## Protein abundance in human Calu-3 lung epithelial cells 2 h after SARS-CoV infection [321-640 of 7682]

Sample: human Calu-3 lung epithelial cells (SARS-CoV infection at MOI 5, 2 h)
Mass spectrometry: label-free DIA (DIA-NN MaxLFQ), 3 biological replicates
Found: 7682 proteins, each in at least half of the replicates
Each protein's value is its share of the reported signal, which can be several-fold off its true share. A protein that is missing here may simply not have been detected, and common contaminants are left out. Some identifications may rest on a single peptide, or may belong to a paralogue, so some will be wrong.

Rank,Symbol,Accession,Description,Abundance (%)
321,CCT5,P48643,T-complex protein 1 subunit epsilon,0.055
322,RPL35,P42766,Large ribosomal subunit protein uL29,0.055
323,DHX9,Q08211,ATP-dependent RNA helicase A,0.055
324,PSMC3,P17980,26S proteasome regulatory subunit 6A,0.055
325,SUB1,P53999,Activated RNA polymerase II transcriptional coactivator p15,0.054
326,PFN2,P35080,Profilin-2,0.054
327,ARPC3,O15145,Actin-related protein 2/3 complex subunit 3,0.054
328,CDC42,P60953,Cell division control protein 42 homolog,0.054
329,SND1,Q7KZF4,Staphylococcal nuclease domain-containing protein 1,0.054
330,CSE1L,P55060,Exportin-2,0.054
331,GSN,P06396,Gelsolin,0.054
332,POLD1,P28340,DNA polymerase delta catalytic subunit,0.054
333,SPTAN1,Q13813,"Spectrin alpha chain, non-erythrocytic 1",0.053
334,STMN1,P16949,Stathmin,0.053
335,CS,O75390,"Citrate synthase, mitochondrial",0.053
336,PLS1,Q14651,Plastin-1,0.053
337,GDI2,P50395,Rab GDP dissociation inhibitor beta,0.052
338,TUBA4A,P68366,Tubulin alpha-4A chain,0.052
339,IQGAP1,P46940,Ras GTPase-activating-like protein IQGAP1,0.052
340,CSTB,P04080,Cystatin-B,0.052
341,HSD17B10,Q99714,3-hydroxyacyl-CoA dehydrogenase type-2,0.052
342,PSMA6,G3V4S5,Proteasome subunit alpha type-6,0.052
343,PPP2R1A,P30153,Serine/threonine-protein phosphatase 2A 65 kDa regulatory subunit A alpha isoform,0.052
344,SNRPD2,P62316,Small nuclear ribonucleoprotein Sm D2,0.052
345,RUVBL2,Q9Y230,RuvB-like 2,0.052
346,HNRNPH1,P31943,Heterogeneous nuclear ribonucleoprotein H,0.052
347,TUBA1C,Q9BQE3,Tubulin alpha-1C chain,0.051
348,RPS26,P62854,Small ribosomal subunit protein eS26,0.051
349,HNRNPA0,Q13151,Heterogeneous nuclear ribonucleoprotein A0,0.051
350,HSD17B4,P51659,Peroxisomal multifunctional enzyme type 2,0.05
351,ACTN1,P12814,Alpha-actinin-1,0.05
352,FKBP2,P26885,Peptidyl-prolyl cis-trans isomerase FKBP2,0.05
353,LMAN2,Q12907,Vesicular integral-membrane protein VIP36,0.05
354,TFRC,P02786,Transferrin receptor protein 1,0.05
355,PTBP2,Q9UKA9,Polypyrimidine tract-binding protein 2,0.05
356,VAPA,Q9P0L0,Vesicle-associated membrane protein-associated protein A,0.05
357,DHCR24,Q15392,Delta(24)-sterol reductase,0.049
358,RPL21,P46778,Large ribosomal subunit protein eL21,0.049
359,CD44,P16070,CD44 antigen,0.049
360,PTBP1,P26599,Polypyrimidine tract-binding protein 1,0.049
361,TXNDC17,Q9BRA2,Thioredoxin domain-containing protein 17,0.049
362,RPS17,P08708,Small ribosomal subunit protein eS17,0.049
363,CKAP4,Q07065,Cytoskeleton-associated protein 4,0.049
364,FH,P07954,"Fumarate hydratase, mitochondrial",0.049
365,DDOST,P39656,Dolichyl-diphosphooligosaccharide--protein glycosyltransferase 48 kDa subunit,0.049
366,HADHB,P55084,"Trifunctional enzyme subunit beta, mitochondrial",0.049
367,LMAN1,P49257,Protein ERGIC-53,0.048
368,JUP,P14923,Junction plakoglobin,0.048
369,MAL2,Q969L2,Protein MAL2,0.048
370,HSPB1,P04792,Heat shock protein beta-1,0.048
371,CD63,P08962,CD63 antigen,0.047
372,RAC1,P63000,Ras-related C3 botulinum toxin substrate 1,0.047
373,SRSF7,Q16629,Serine/arginine-rich splicing factor 7,0.047
374,LGALS3BP,Q08380,Galectin-3-binding protein,0.047
375,PSMA4,P25789,Proteasome subunit alpha type-4,0.047
376,FKBP1A,P62942,Peptidyl-prolyl cis-trans isomerase FKBP1A,0.047
377,LSM3,P62310,U6 snRNA-associated Sm-like protein LSm3,0.046
378,ANP32B,Q92688,Acidic leucine-rich nuclear phosphoprotein 32 family member B,0.046
379,UGDH,O60701,UDP-glucose 6-dehydrogenase,0.046
380,FUBP1,Q96AE4,Far upstream element-binding protein 1,0.046
381,ACTBL2,Q562R1,Beta-actin-like protein 2,0.046
382,SYPL1,Q16563,Synaptophysin-like protein 1,0.046
383,NPEPPS,P55786,Puromycin-sensitive aminopeptidase,0.045
384,ERO1A,Q96HE7,ERO1-like protein alpha,0.045
385,MARCKS,P29966,Myristoylated alanine-rich C-kinase substrate,0.045
386,SSR4,P51571,Translocon-associated protein subunit delta,0.045
387,TMED9,Q9BVK6,Transmembrane emp24 domain-containing protein 9,0.045
388,PRMT1,Q99873,Protein arginine N-methyltransferase 1,0.045
389,MCTS1,Q9ULC4,Malignant T-cell-amplified sequence 1,0.045
390,PSMA5,P28066,Proteasome subunit alpha type-5,0.045
391,SSB,P05455,Lupus La protein,0.045
392,CACYBP,Q9HB71,Calcyclin-binding protein,0.045
393,VAT1,Q99536,Synaptic vesicle membrane protein VAT-1 homolog,0.045
394,MYADM,Q96S97,Myeloid-associated differentiation marker,0.044
395,RANBP1,P43487,Ran-specific GTPase-activating protein,0.044
396,AKR1B10,O60218,Aldo-keto reductase family 1 member B10,0.044
397,TPM1,P09493,Tropomyosin alpha-1 chain,0.044
398,SLC2A1,P11166,"Solute carrier family 2, facilitated glucose transporter member 1",0.044
399,TXNRD1,Q16881,"Thioredoxin reductase 1, cytoplasmic",0.044
400,ILF3,Q12906,Interleukin enhancer-binding factor 3,0.043
401,SEPTIN8,Q92599,Septin-8,0.043
402,ALDH2,P05091,"Aldehyde dehydrogenase, mitochondrial",0.043
403,CDV3,Q9UKY7,Protein CDV3 homolog,0.043
404,G3BP1,Q13283,Ras GTPase-activating protein-binding protein 1,0.043
405,MAP4,P27816,Microtubule-associated protein 4,0.043
406,CAST,P20810,Calpastatin,0.043
407,PRDX2,P32119,Peroxiredoxin-2,0.043
408,DDX3X,O00571,ATP-dependent RNA helicase DDX3X,0.042
409,SERBP1,Q8NC51,SERPINE1 mRNA-binding protein 1,0.042
410,RPL28,P46779,Large ribosomal subunit protein eL28,0.042
411,PSMA3,H0YJ03,Proteasome subunit alpha type-3,0.042
412,EIF2S1,P05198,Eukaryotic translation initiation factor 2 subunit 1,0.042
413,LAMP2,P13473,Lysosome-associated membrane glycoprotein 2,0.041
414,SOD2,P04179,"Superoxide dismutase [Mn], mitochondrial",0.041
415,CAPZA1,P52907,F-actin-capping protein subunit alpha-1,0.041
416,ILF2,Q12905,Interleukin enhancer-binding factor 2,0.041
417,MAPRE1,Q15691,Microtubule-associated protein RP/EB family member 1,0.041
418,AKR1B1,P15121,Aldo-keto reductase family 1 member B1,0.041
419,NAP1L1,P55209,Nucleosome assembly protein 1-like 1,0.041
420,PSMB4,P28070,Proteasome subunit beta type-4,0.041
421,ACLY,P53396,ATP-citrate synthase,0.041
422,CAPZB,P47756,F-actin-capping protein subunit beta,0.041
423,RSL1D1,O76021,Ribosomal L1 domain-containing protein 1,0.041
424,LAD1,O00515,Ladinin-1,0.041
425,RARS1,P54136,"Arginine--tRNA ligase, cytoplasmic",0.041
426,NQO1,P15559,NAD(P)H dehydrogenase [quinone] 1,0.041
427,FLNB,O75369,Filamin-B,0.041
428,SERPINB1,P30740,Leukocyte elastase inhibitor,0.041
429,HMGCS1,Q01581,"Hydroxymethylglutaryl-CoA synthase, cytoplasmic",0.04
430,MGST3,O14880,"Glutathione S-transferase 3, mitochondrial",0.04
431,CBR1,P16152,Carbonyl reductase [NADPH] 1,0.04
432,ETF1,P62495,Eukaryotic peptide chain release factor subunit 1,0.04
433,PCNA,P12004,Proliferating cell nuclear antigen,0.04
434,RAB6A,P20340,Ras-related protein Rab-6A,0.04
435,RPS27,P42677,Small ribosomal subunit protein eS27,0.04
436,PPA1,Q15181,Inorganic pyrophosphatase,0.04
437,VPS26A,O75436,Vacuolar protein sorting-associated protein 26A,0.04
438,OLA1,Q9NTK5,Obg-like ATPase 1,0.04
439,U2AF2,P26368,Splicing factor U2AF 65 kDa subunit,0.04
440,TOP1,P11387,DNA topoisomerase 1,0.04
441,SSR1,P43307,Translocon-associated protein subunit alpha,0.04
442,SFN,P31947,14-3-3 protein sigma,0.039
443,PSMB6,P28072,Proteasome subunit beta type-6,0.039
444,DDX39B,Q13838,Spliceosome RNA helicase DDX39B,0.039
445,NOP58,Q9Y2X3,Nucleolar protein 58,0.039
446,GMPS,P49915,GMP synthase [glutamine-hydrolyzing],0.039
447,MSN,P26038,Moesin,0.039
448,FAU,P62861,Ubiquitin-like FUBI-ribosomal protein eS30 fusion protein,0.039
449,SRSF2,Q01130,Serine/arginine-rich splicing factor 2,0.039
450,HMGB1,P09429,High mobility group protein B1,0.039
451,UBE2I,P63279,SUMO-conjugating enzyme UBC9,0.039
452,RPN2,P04844,Dolichyl-diphosphooligosaccharide--protein glycosyltransferase subunit 2,0.039
453,DHCR7,Q9UBM7,7-dehydrocholesterol reductase,0.039
454,TOMM40,O96008,Mitochondrial import receptor subunit TOM40 homolog,0.039
455,PSMC1,P62191,26S proteasome regulatory subunit 4,0.038
456,ARF4,P18085,ADP-ribosylation factor 4,0.038
457,CD59,P13987,CD59 glycoprotein,0.038
458,SERPINA3,P01011,Alpha-1-antichymotrypsin,0.038
459,ATP5PO,P48047,"ATP synthase peripheral stalk subunit OSCP, mitochondrial",0.038
460,RCN1,Q15293,Reticulocalbin-1,0.038
461,NAPA,P54920,Alpha-soluble NSF attachment protein,0.038
462,SH3BGRL3,Q9H299,SH3 domain-binding glutamic acid-rich-like protein 3,0.038
463,APEX1,P27695,DNA repair nuclease/redox regulator APEX1,0.038
464,PGRMC1,O00264,Membrane-associated progesterone receptor component 1,0.038
465,TXNL1,O43396,Thioredoxin-like protein 1,0.038
466,NDUFV2,P19404,"NADH dehydrogenase [ubiquinone] flavoprotein 2, mitochondrial",0.037
467,KHDRBS1,Q07666,"KH domain-containing, RNA-binding, signal transduction-associated protein 1",0.037
468,EWSR1,Q01844,RNA-binding protein EWS,0.037
469,EIF2S2,P20042,Eukaryotic translation initiation factor 2 subunit 2,0.037
470,JPT1,Q9UK76,Jupiter microtubule associated homolog 1,0.037
471,PSMC6,P62333,26S proteasome regulatory subunit 10B,0.037
472,CAPG,P40121,Macrophage-capping protein,0.037
473,UGT1A10,Q9HAW8,UDP-glucuronosyltransferase 1A10,0.037
474,MAT2A,P31153,S-adenosylmethionine synthase isoform type-2,0.037
475,SRRM2,Q9UQ35,Serine/arginine repetitive matrix protein 2,0.037
476,DDX17,Q92841,Probable ATP-dependent RNA helicase DDX17,0.036
477,PSMC2,P35998,26S proteasome regulatory subunit 7,0.036
478,HNRNPDL,O14979,Heterogeneous nuclear ribonucleoprotein D-like,0.036
479,MTHFD1,P11586,"C-1-tetrahydrofolate synthase, cytoplasmic",0.036
480,SF1,H7C0N4,Splicing factor 1,0.036
481,ANXA7,P20073,Annexin A7,0.036
482,IL18,Q14116,Interleukin-18,0.036
483,CTNNA1,P35221,Catenin alpha-1,0.036
484,ADH7,P40394,All-trans-retinol dehydrogenase [NAD(+)] ADH7,0.036
485,EIF4G1,Q04637,Eukaryotic translation initiation factor 4 gamma 1,0.036
486,FABP5,Q01469,Fatty acid-binding protein 5,0.036
487,ACOT13,Q9NPJ3,Acyl-coenzyme A thioesterase 13,0.036
488,HACD3,Q9P035,Very-long-chain (3R)-3-hydroxyacyl-CoA dehydratase 3,0.036
489,NIPSNAP1,Q9BPW8,Protein NipSnap homolog 1,0.035
490,DARS1,P14868,"Aspartate--tRNA ligase, cytoplasmic",0.035
491,SQOR,Q9Y6N5,"Sulfide:quinone oxidoreductase, mitochondrial",0.035
492,LPP,Q93052,Lipoma-preferred partner,0.035
493,DBN1,Q16643,Drebrin,0.035
494,ATP5PD,O75947,"ATP synthase peripheral stalk subunit d, mitochondrial",0.035
495,ASAH1,Q13510,Acid ceramidase,0.035
496,DYNC1H1,Q14204,Cytoplasmic dynein 1 heavy chain 1,0.035
497,ERH,P84090,Enhancer of rudimentary homolog,0.035
498,RNH1,P13489,Ribonuclease inhibitor,0.035
499,UBE2L3,P68036,Ubiquitin-conjugating enzyme E2 L3,0.035
500,SRSF9,Q13242,Serine/arginine-rich splicing factor 9,0.035
501,ALDH7A1,P49419,Alpha-aminoadipic semialdehyde dehydrogenase,0.035
502,HEXB,P07686,Beta-hexosaminidase subunit beta,0.035
503,PAICS,P22234,Bifunctional phosphoribosylaminoimidazole carboxylase/phosphoribosylaminoimidazole succinocarboxamide synthetase,0.035
504,TXNDC12,O95881,Thioredoxin domain-containing protein 12,0.035
505,RPL36,Q9Y3U8,Large ribosomal subunit protein eL36,0.035
506,SKP1,P63208,S-phase kinase-associated protein 1,0.035
507,FAM3C,Q92520,Protein FAM3C,0.035
508,COX7A2,P14406,"Cytochrome c oxidase subunit 7A2, mitochondrial",0.035
509,PFDN5,Q99471,Prefoldin subunit 5,0.035
510,TOMM22,Q9NS69,Mitochondrial import receptor subunit TOM22 homolog,0.035
511,GPRC5A,Q8NFJ5,Retinoic acid-induced protein 3,0.034
512,CDH1,P12830,Cadherin-1,0.034
513,CTSB,P07858,Cathepsin B,0.034
514,ARPC5,O15511,Actin-related protein 2/3 complex subunit 5,0.034
515,ACACA,Q13085,Acetyl-CoA carboxylase 1,0.034
516,HPRT1,P00492,Hypoxanthine-guanine phosphoribosyltransferase,0.034
517,PSMD2,Q13200,26S proteasome non-ATPase regulatory subunit 2,0.034
518,HNRNPR,O43390,Heterogeneous nuclear ribonucleoprotein R,0.034
519,EIF3B,P55884,Eukaryotic translation initiation factor 3 subunit B,0.033
520,HIBADH,P31937,"3-hydroxyisobutyrate dehydrogenase, mitochondrial",0.033
521,APOL2,Q9BQE5,Apolipoprotein L2,0.033
522,YARS1,P54577,"Tyrosine--tRNA ligase, cytoplasmic",0.033
523,PGAM1,P18669,Phosphoglycerate mutase 1,0.033
524,HLA-A,P04439,"HLA class I histocompatibility antigen, A alpha chain",0.033
525,EPRS1,P07814,Bifunctional glutamate/proline--tRNA ligase,0.033
526,SQSTM1,Q13501,Sequestosome-1,0.033
527,SURF4,O15260,Surfeit locus protein 4,0.033
528,EIF5,P55010,Eukaryotic translation initiation factor 5,0.033
529,PGLS,O95336,6-phosphogluconolactonase,0.033
530,COX5B,P10606,"Cytochrome c oxidase subunit 5B, mitochondrial",0.033
531,ACADVL,P49748,"Very long-chain specific acyl-CoA dehydrogenase, mitochondrial",0.032
532,RBM39,Q14498,RNA-binding protein 39,0.032
533,PSME2,Q9UL46,Proteasome activator complex subunit 2,0.032
534,ENSA,O43768,Alpha-endosulfine,0.032
535,EIF4H,Q15056,Eukaryotic translation initiation factor 4H,0.032
536,TOP2A,P11388,DNA topoisomerase 2-alpha,0.032
537,UQCRC2,P22695,"Cytochrome b-c1 complex subunit 2, mitochondrial",0.032
538,UQCRC1,P31930,"Cytochrome b-c1 complex subunit 1, mitochondrial",0.032
539,AKR1C3,P42330,Aldo-keto reductase family 1 member C3,0.032
540,SF3B2,Q13435,Splicing factor 3B subunit 2,0.032
541,IDH2,P48735,"Isocitrate dehydrogenase [NADP], mitochondrial",0.032
542,C1QBP,Q07021,"Complement component 1 Q subcomponent-binding protein, mitochondrial",0.032
543,NAXE,Q8NCW5,NAD(P)H-hydrate epimerase,0.032
544,MYH14,Q7Z406,Myosin-14,0.032
545,ACAT2,Q9BWD1,"Acetyl-CoA acetyltransferase, cytosolic",0.032
546,CAPN1,P07384,Calpain-1 catalytic subunit,0.032
547,DLST,P36957,"Dihydrolipoyllysine-residue succinyltransferase component of 2-oxoglutarate dehydrogenase complex, mitochondrial",0.032
548,IGF2BP3,O00425,Insulin-like growth factor 2 mRNA-binding protein 3,0.032
549,CAND1,Q86VP6,Cullin-associated NEDD8-dissociated protein 1,0.031
550,DDX21,Q9NR30,Nucleolar RNA helicase 2,0.031
551,EIF4A2,Q14240,Eukaryotic initiation factor 4A-II,0.031
552,EIF3A,Q14152,Eukaryotic translation initiation factor 3 subunit A,0.031
553,ADRM1,Q16186,Proteasomal ubiquitin receptor ADRM1,0.031
554,GFUS,Q13630,GDP-L-fucose synthase,0.031
555,RCC1,P18754,Regulator of chromosome condensation,0.031
556,VPS35,Q96QK1,Vacuolar protein sorting-associated protein 35,0.031
557,SNRPD1,P62314,Small nuclear ribonucleoprotein Sm D1,0.031
558,PSMA7,O14818,Proteasome subunit alpha type-7,0.031
559,ECI1,P42126,"Enoyl-CoA delta isomerase 1, mitochondrial",0.031
560,ACO2,Q99798,"Aconitate hydratase, mitochondrial",0.031
561,STAT1,P42224,Signal transducer and activator of transcription 1-alpha/beta,0.031
562,TARS1,P26639,"Threonine--tRNA ligase 1, cytoplasmic",0.031
563,COPB2,P35606,Coatomer subunit beta',0.031
564,EIF4B,P23588,Eukaryotic translation initiation factor 4B,0.031
565,MYOF,Q9NZM1,Myoferlin,0.031
566,FKBP4,Q02790,Peptidyl-prolyl cis-trans isomerase FKBP4,0.031
567,SNU13,P55769,NHP2-like protein 1,0.031
568,IMMT,Q16891,MICOS complex subunit MIC60,0.031
569,PSMA2,P25787,Proteasome subunit alpha type-2,0.031
570,LTA4H,P09960,Leukotriene A-4 hydrolase,0.031
571,SF3B3,Q15393,Splicing factor 3B subunit 3,0.031
572,TFG,Q92734,Protein TFG,0.031
573,MARCKSL1,P49006,MARCKS-related protein,0.031
574,EIF5A,P63241,Eukaryotic translation initiation factor 5A-1,0.03
575,CPNE1,Q99829,Copine-1,0.03
576,CAPZA2,P47755,F-actin-capping protein subunit alpha-2,0.03
577,SET,Q01105,Protein SET,0.03
578,PAFAH1B2,P68402,Platelet-activating factor acetylhydrolase IB subunit alpha2,0.03
579,MRPL12,P52815,Large ribosomal subunit protein bL12m,0.03
580,SERPINB6,P35237,Serpin B6,0.03
581,CDC37,K7EL68,Hsp90 co-chaperone Cdc37,0.03
582,PSMB3,P49720,Proteasome subunit beta type-3,0.03
583,NUDC,Q9Y266,Nuclear migration protein nudC,0.03
584,SFXN1,Q9H9B4,Sideroflexin-1,0.03
585,COX5A,P20674,"Cytochrome c oxidase subunit 5A, mitochondrial",0.03
586,AHSA1,O95433,Activator of 90 kDa heat shock protein ATPase homolog 1,0.03
587,NHERF1,O14745,Na(+)/H(+) exchange regulatory cofactor NHE-RF1,0.03
588,PSMD11,O00231,26S proteasome non-ATPase regulatory subunit 11,0.03
589,ATP5F1D,P30049,"ATP synthase F(1) complex subunit delta, mitochondrial",0.03
590,PDCD5,O14737,Programmed cell death protein 5,0.03
591,CTNND1,O60716,Catenin delta-1,0.03
592,USP14,P54578,Ubiquitin carboxyl-terminal hydrolase 14,0.03
593,GSPT1,P15170,Eukaryotic peptide chain release factor GTP-binding subunit ERF3A,0.03
594,ICAM1,P05362,Intercellular adhesion molecule 1,0.03
595,PRDX4,Q13162,Peroxiredoxin-4,0.03
596,NUCB1,Q02818,Nucleobindin-1,0.029
597,EPB41L1,Q9H4G0,Band 4.1-like protein 1,0.029
598,KARS1,Q15046,Lysine--tRNA ligase,0.029
599,PDLIM1,O00151,PDZ and LIM domain protein 1,0.029
600,COMT,P21964,Catechol O-methyltransferase,0.029
601,DHX15,O43143,ATP-dependent RNA helicase DHX15,0.029
602,BOLA2,Q9H3K6,BolA-like protein 2,0.029
603,NDUFS3,O75489,"NADH dehydrogenase [ubiquinone] iron-sulfur protein 3, mitochondrial",0.029
604,RNPS1,Q15287,RNA-binding protein with serine-rich domain 1,0.029
605,SEPTIN2,Q15019,Septin-2,0.029
606,SMS,P52788,Spermine synthase,0.029
607,RPS27A,P62979,Ubiquitin-ribosomal protein eS31 fusion protein,0.029
608,RAB10,P61026,Ras-related protein Rab-10,0.029
609,BZW2,Q9Y6E2,eIF5-mimic protein 1,0.029
610,RDH11,Q8TC12,Retinol dehydrogenase 11,0.029
611,SAR1A,Q9NR31,Small COPII coat GTPase SAR1A,0.029
612,ANP32E,Q9BTT0,Acidic leucine-rich nuclear phosphoprotein 32 family member E,0.029
613,NIPSNAP2,O75323,Protein NipSnap homolog 2,0.028
614,DSTN,P60981,Destrin,0.028
615,PLS3,P13797,Plastin-3,0.028
616,TSPAN3,O60637,Tetraspanin-3,0.028
617,CCN1,O00622,CCN family member 1,0.028
618,DAD1,P61803,Dolichyl-diphosphooligosaccharide--protein glycosyltransferase subunit DAD1,0.028
619,PSAT1,Q9Y617,Phosphoserine aminotransferase,0.028
620,ACAT1,P24752,"Acetyl-CoA acetyltransferase, mitochondrial",0.028
621,HSPH1,Q92598,Heat shock protein 105 kDa,0.028
622,TXNDC5,Q8NBS9,Thioredoxin domain-containing protein 5,0.028
623,SRSF6,Q13247,Serine/arginine-rich splicing factor 6,0.028
624,JPT2,Q9H910,Jupiter microtubule associated homolog 2,0.028
625,DPYSL2,Q16555,Dihydropyrimidinase-related protein 2,0.028
626,EIF4A3,P38919,Eukaryotic initiation factor 4A-III,0.028
627,PSME3,P61289,Proteasome activator complex subunit 3,0.028
628,USP5,P45974,Ubiquitin carboxyl-terminal hydrolase 5,0.028
629,LMNB2,Q03252,Lamin-B2,0.028
630,EIF4EBP1,Q13541,Eukaryotic translation initiation factor 4E-binding protein 1,0.028
631,NANS,Q9NR45,N-acetylneuraminate-9-phosphate synthase,0.028
632,RNPEP,Q9H4A4,Aminopeptidase B,0.028
633,COX6C,P09669,Cytochrome c oxidase subunit 6C,0.028
634,ELAVL1,Q15717,ELAV-like protein 1,0.027
635,PRPF19,Q9UMS4,Pre-mRNA-processing factor 19,0.027
636,ABCE1,H0Y990,ATP-binding cassette sub-family E member 1,0.027
637,MTAP,Q13126,S-methyl-5'-thioadenosine phosphorylase,0.027
638,IMPDH2,P12268,Inosine-5'-monophosphate dehydrogenase 2,0.027
639,PFDN2,Q9UHV9,Prefoldin subunit 2,0.027
640,EIF3K,Q9UBQ5,Eukaryotic translation initiation factor 3 subunit K,0.027